TG 16:0_16:1_20:4

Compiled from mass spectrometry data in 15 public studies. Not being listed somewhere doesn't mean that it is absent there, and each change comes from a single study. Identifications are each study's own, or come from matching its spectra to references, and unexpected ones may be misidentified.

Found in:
blood plasma (Mus musculus) — 2 studies
HEK293 cells (Homo sapiens) — 1 study
dedifferentiated liposarcoma cells (Homo sapiens) — 1 study
A375 cells (Homo sapiens) — 1 study
HCT116 spheroids (Homo sapiens) — 1 study
HT-29 spheroids (Homo sapiens) — 1 study
U2OS cells (Homo sapiens) — 1 study
blood plasma (Homo sapiens) — 1 study
Hep3B cells (Homo sapiens) — 1 study
adipocyte spheroids (Homo sapiens) — 1 study
lung (Mus musculus) — 1 study
lung (Mus musculus with Mycobacterium tuberculosis) — 1 study
inguinal adipose tissue (Mus musculus) — 1 study
perigonadal adipose tissue (Mus musculus) — 1 study
pancreatic tumor cancer cells (Mus musculus) — 1 study

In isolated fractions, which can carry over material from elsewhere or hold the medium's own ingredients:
skeletal muscle, mitochondria (Mus musculus) — 1 study
blood plasma, lipoprotein fractions (Mus musculus) — 1 study

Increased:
human U2OS osteosarcoma cells expressing Dmr-PERK; dimerizer (8 h) vs untreated: 1.9x (n=3)
human U2OS osteosarcoma cells expressing Dmr-PERK; dimerizer (24 h) vs untreated: 3.2x (n=3)

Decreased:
lung of adult female BALB/c mice; 12 weeks after Mycobacterium tuberculosis infection vs uninfected: 2.1x (n=5)